## AGPS1 – Glucose-1-phosphate adenylyltransferase small subunit 1, chloroplastic/amyloplastic, Oryza sativa

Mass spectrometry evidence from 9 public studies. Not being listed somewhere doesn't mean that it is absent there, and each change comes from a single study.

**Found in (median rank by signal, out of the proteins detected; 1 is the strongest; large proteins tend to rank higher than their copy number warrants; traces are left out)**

leaf (Oryza sativa with Magnaporthe oryzae)	no. 55 of 2300 (1 study)
seed	no. 220 of 6000 (1 study)
anther	no. 690 of 2000 (1 study)
leaf	no. 1300 of 6200 (5 studies, 420 to 4300)
shoot	no. 2100 of 4300 (1 study)
shoot (Oryza sativa with Rhizoctonia solani)	no. 2500 of 4300 (1 study)

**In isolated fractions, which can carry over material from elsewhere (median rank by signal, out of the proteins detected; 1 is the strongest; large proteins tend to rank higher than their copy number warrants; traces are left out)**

mature grain, starch granules	no. 120 of 1200 (1 study)

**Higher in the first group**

Schizotetranychus oryzae infestation vs control — leaves of greenhouse-grown Oryza sativa cv. Nipponbare plants — quantified only in Mite-infested (n=3)

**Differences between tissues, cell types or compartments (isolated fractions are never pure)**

seed vs leaf — Oryza sativa — 31x higher (n=3)